**KH domain containing protein, expressed (LOC_Os03g42900), Oryza sativa**

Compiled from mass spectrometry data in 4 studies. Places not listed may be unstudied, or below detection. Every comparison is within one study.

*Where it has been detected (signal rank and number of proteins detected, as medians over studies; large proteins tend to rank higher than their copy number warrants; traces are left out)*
- leaf (Oryza sativa with Magnaporthe oryzae) | no. 990 of 2300 (1 study)
- leaf | no. 1500 of 2900 (3 studies, 430 to 3200)
- shoot (Oryza sativa with Rhizoctonia solani) | no. 2900 of 4300 (1 study)
- shoot | no. 3000 of 4300 (1 study)